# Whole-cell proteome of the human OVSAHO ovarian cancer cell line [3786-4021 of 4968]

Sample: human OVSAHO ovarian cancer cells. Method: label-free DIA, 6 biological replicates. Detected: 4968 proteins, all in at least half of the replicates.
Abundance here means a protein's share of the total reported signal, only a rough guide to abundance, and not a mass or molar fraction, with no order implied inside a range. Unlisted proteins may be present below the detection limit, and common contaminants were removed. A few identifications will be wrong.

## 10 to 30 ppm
  ABCB8
  ABCD1
  ACAD11
  ACBD6
  ACSF3
  ADARB1
  AFG2B
  AKAP12
  ALDH1L2
  ALG2
  ALG6
  ALG9
  ANAPC2
  ANKHD1
  ARAP1
  ARFGAP3
  ARFGEF2
  ARID1B
  ARMCX3
  ASCC2
  ASF1B
  ATG9A
  AURKA
  BAZ2A
  BCKDK
  BPTF
  BRI3BP
  C19orf12
  C2CD5
  C5orf24
  CAPG
  CASP4
  CBLB
  CC2D1B
  CCDC102A
  CCDC25
  CCDC51
  CCNYL1
  CD99L2
  CDC20
  CDC27
  CDC40
  CDCA5
  CDK5RAP1
  CDKAL1
  CENPF
  CEP131
  CERT1
  CETN2
  CFAP298
  CGN
  CHD1
  CHLSN
  CHM
  CHMP2A
  CHMP4C
  CHMP6
  CLPTM1
  CNBP
  CNOT3
  COG4
  COG5
  COMMD3
  CRTC2
  CTTNBP2NL
  CTU2
  CYB5R2
  DCAF16
  DCK
  DCPS
  DENND10
  DHX36
  DLG3
  DNAJC5
  DOHH
  EDEM3
  EFHD1
  EHD3
  EIF4E2
  ETFDH
  EXOSC5
  EXOSC7
  FARS2
  FCF1
  FGD4
  FIBP
  FOCAD
  FPGS
  FRA10AC1
  FYTTD1
  GAMT
  GCFC2
  GGA3
  GGT7
  GK2
  GLTP
  GNPDA2
  GRAMD1A
  GTF2F2
  GTF2H4
  GTPBP6
  HOOK2
  HPS6
  HSDL1
  IFIT5
  INPP5F
  ITM2B
  KATNA1
  KIDINS220
  KIF1C/KIF1B/KIF1A
  KIFAP3
  LCMT2
  LRRC57
  LXN
  MAGED1
  MAK16
  MALSU1
  MCM3AP
  MED15
  MED20
  MFAP1
  MICU2
  MPDZ
  MRPL32
  MRPL33
  MYCBP2
  NAA30
  NAA35
  NADSYN1
  NAT14
  NDUFB6
  NMT2
  NNMT
  NOC4L
  NUDCD3
  NUDT1
  NUF2
  OSBPL2
  OTUD4
  OXSM
  PDCD2L
  PDP1
  PGGT1B
  PGM2L1
  PIGS
  PIP5K1A
  PISD
  PLTP
  PNISR
  POLE4
  POLR2I
  POLR3A
  POM121C
  PRC1
  PRKCA
  PRKCD
  PRMT3
  PRUNE1
  PSMB10
  PTPN9
  PTTG1/PTTG2
  RAB23
  RAB35
  RABGEF1
  RALB
  RALGAPB
  RAMAC
  RBFOX2
  RBM6
  RBM7
  RGL2
  RING1
  RIPK1
  RNF31
  RPIA
  RPUSD2
  RRAS2
  RRP7A
  SCAF8
  SEC61G
  SETD3
  SFSWAP
  SLU7
  SMARCC1
  SNX18
  SPDL1
  SPNS1
  SRBD1
  SRSF4
  STAG2
  STK26
  STRIP1
  STX6
  STX8
  SUN1
  SURF1
  SUSD2
  SVIL
  TACC3
  TAF9
  TAP2
  TBC1D22A
  TBC1D23
  TCIRG1
  TDP2
  TEX264
  TFB1M
  THOC5
  THUMPD1
  THYN1
  TIMM17B
  TMEM65
  TOR1A
  TRIM11
  TRMT5
  TTI2
  UACA
  UBAP2
  UBR5
  USP16
  USP28
  USP36
  UXT
  VASN
  WASHC1/WASH6P
  WIZ
  WTAP
  YY1
  ZFC3H1
  ZMYM3
  ZMYM4
  ZMYND8
  ZNF346
  ZNF598
  ZNF687
  ZNRF2